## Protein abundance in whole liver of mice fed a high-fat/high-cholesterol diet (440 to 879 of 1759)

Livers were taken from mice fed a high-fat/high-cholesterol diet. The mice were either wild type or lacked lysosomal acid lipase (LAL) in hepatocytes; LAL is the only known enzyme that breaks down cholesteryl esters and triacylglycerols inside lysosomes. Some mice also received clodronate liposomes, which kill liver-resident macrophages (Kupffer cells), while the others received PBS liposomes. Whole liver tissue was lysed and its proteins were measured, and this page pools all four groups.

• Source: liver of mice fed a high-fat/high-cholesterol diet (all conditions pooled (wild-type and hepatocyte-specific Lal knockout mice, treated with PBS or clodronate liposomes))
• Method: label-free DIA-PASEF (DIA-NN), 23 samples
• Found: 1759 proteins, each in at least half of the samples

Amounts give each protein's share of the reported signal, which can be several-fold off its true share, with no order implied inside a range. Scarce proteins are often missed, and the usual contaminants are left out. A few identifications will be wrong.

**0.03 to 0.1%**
Abat; Acaca; Acot1; Acox2; Acsf2; Actr2; Acy1; Ahsg; Akr1c13; Akr7a2; Alad; Amacr; Amdhd1; Aox3; Apoa4; Apoc1; Arpc3; Arpc5; Asgr1; Atp1a1; B2m; Bcap31; Bsg; C3; Capza2; Capzb; Cbs; Cct2; Cct6a; Cct8.
Ces1c; Chdh; Cltc; Cmbl; Coq9; Cox7c; Crot; Csad; Ctnnd1; Cyc1; Cyp2c29; Cyp2c37; Cyp2c40; Cyp2c70; Dbt; Dcps; Ddost; Ddx5; Dhrs1; Dhrs4; Dld; Dlst; Dpp4; Ech1; Eci2; Eif5a; Fga; Fgb; Fkbp1a; Flnb.
Galm; Ganab; Gatd3; Gcdh; Gclm; Gdi2; Glyat; Gne; H1-5; H2-K1; Hagh; Hal; Hdgf; Hebp1; Hnrnpa1; Hnrnpab; Hnrnpc; Hsd17b13; Hyou1; Iah1; Iqgap2; Isoc2a; Keg1; Kmo; Kyat3; Kynu; Lactb2; Lasp1; Lgals3; Lgals9.
Lipa; Lman1; Lta4h; Lum; Lypla1; Macroh2a1; Mccc1; Mmut; Mogs; Msn; Mttp; Mug1; Mup20; Mvp; Myl1; Naca; Nat8f1; Ncl; Ndufa13; Ndufa9; Ndufab1; Ndufb11; Ndufb3; Ndufc2; Ndufs2; Nherf1; Nit2; Pabpc1; Pck1; Pdha1.
Pdhb; Pdxk; Pgd; Prelp; Prkcsh; Psma1; Psma5; Psmb1; Psmb6; Ptbp1; Pter; Pzp; Rab7a; Rack1; Ran; Rap1a; Rap1b; Rbp1; Rnh1; Rpl10; Rpl13a; Rpl15; Rpl17; Rpl21; Rpl28; Rpl32; Rpl35a; Rpl36; Rpl4; Rpl7.
Rpn1; Rps16; Rps26; Rps27; Rps5; Rps7; S100a13; S100a9; Sar1b; Sec14l4; Serpina1a; Sfxn1; Snd1; Snrpa; Sptan1; Sqor; Srm; Srsf5; Ssr1; St13; Stip1; Sumo2; Tars1; Tbca; Tecr; Tgm2; Timm13; Tmed9; Tpm4; Trim28.
Ttr; Uba1; Ube2v1; Ugt1a6; Ugt2a3; Vdac1; Vdac2; Xdh; Ybx1; Ywhab; Ywhah; Ywhaq.

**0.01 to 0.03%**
Acad10; Acad11; Acad9; Acbd5; Acly; Acp1; Actn1; Actr3; Acy3; Adss1; Agpat2; Agxt2; Akr1b1; Akr1d1; Alcam; Aldh5a1; Alyref; Anxa4; Ap1b1; Ap2b1; Ap2m1; Arf4; Arl8b; As3mt; Atl3.
Atp1b1; Atp2a2; Atp5mg; Auh; Baat; Bckdha; Bgn; Btf3l4; C1qbp; Cap1; Caprin1; Cct5; Cct7; Cdc42; Ces1f; Ces2a; Ces2e; Chchd3; Clic4; Clta; Cluh; Cmpk1; Cnpy2; Col14a1; Copa.
Copb2; Cotl1; Cp; Cpped1; Ctnna1; Ctsh; Ctss; Cyp1a2; Cyp2a5; Cyp2b9; Cyp2c50; Cyp2f2; Cyp3a13; Cyp4a14; Dad1; Dars1; Dcn; Dcxr; Ddx39b; Ddx3x; Decr2; Dhfr; Dnaja1; Dpyd; Dync1h1.
Echdc1; Echdc3; Eef1b; Efhd2; Eif2s1; Eif3g; Eif3h; Eif3j1; Eif3l; Entpd5; Eppk1; Eprs1; Erp44; Fabp4; Fam136a; Fbl; Fdps; Fgg; Fkbp4; Fus; G3bp1; Gbe1; Gckr; Gclc; Gda.
Gk; Glod4; Glrx; Glrx3; Gls2; Glyctk; Gnb2; Gpt2; Gss; Gstm2; Gstm5; Gstt2; Gstt3; H6pd; Hnrnpd; Hnrnpl; Hnrnpm; Hp; Hprt1; Hsd17b12; Hsd17b2; Hsd17b8; Hsdl2; Hykk; Idh3a.
Igkc; Iigp1; Immt; Isoc1; Lcp1; Ldhd; Lrp1; Manf; Mars1; Mccc2; Me1; Metap2; Mettl26; Mrpl12; Mtatp8; Mtpn; Myg1; Naprt; Nat8f2; Naxe; Ndufa10; Ndufa12; Ndufa5; Ndufa7; Ndufa8.
Ndufb5; Ndufs4; Ndufs7; Ndufs8; Ndufv1; Ndufv2; Npm1; Nucb1; Ogdh; Pa2g4; Papss2; Pcbp2; Pcca; Pccb; Pctp; Pcyt2; Pdlim1; Pecr; Phyh; Pipox; Pitrm1; Pmm2; Pnp; Prodh; Psma3.
Psma6; Psmb2; Psmb4; Psmb7; Psmc1; Psmc2; Psmd11; Psmd2; Ptms; Pxmp2; Q8WUR0 (Protein C19orf12 homolog); Rab14; Rab5c; Rac1; Rad23b; Rmdn3; Rpl14; Rpl18a; Rpl34; Rpl35; Rpn2; Rps24; Rtn3; S100a6; Samhd1.
Scarb2; Scd1; Sec61a1; Sephs2; Serpina1d; Serpinh1; Set; Sfpq; Sh3bgrl; Slc25a10; Slc25a15; Slc25a22; Slc38a3; Slco1b2; Srsf1; Srsf2; Srsf3; Srsf7; Ssr4; Steap4; Stt3a; Sult2a8; Syncrip; Tcp1; Tln1.
Tmed10; Tmed5; Tmem205; Tmsb10; Tomm70; Tpp1; Ttc38; Ttpa; Twf1; Txnrd1; Ube2l3; Ugt3a2; Upf1; Uqcrh; Uqcrq; Urad; Vapb; Vars1; Vat1; Vps29; Wdr1; Xylb; Yars1.